**Callithrix jacchus RPS20, 40S ribosomal protein S20**

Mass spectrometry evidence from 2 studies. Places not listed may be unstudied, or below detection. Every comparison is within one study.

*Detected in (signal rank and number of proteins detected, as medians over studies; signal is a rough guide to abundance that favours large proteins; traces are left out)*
  testicular peritubular cells | no. 200 of 2200 (1 study)
  testis | no. 590 of 2500 (1 study)

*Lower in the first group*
  bleomycin (25 µg/ml, 24 h, analysed after 10 days) vs DMSO vehicle — immortalized marmoset testicular peritubular cells (iMKTPC) in culture — 1.6x (n=4)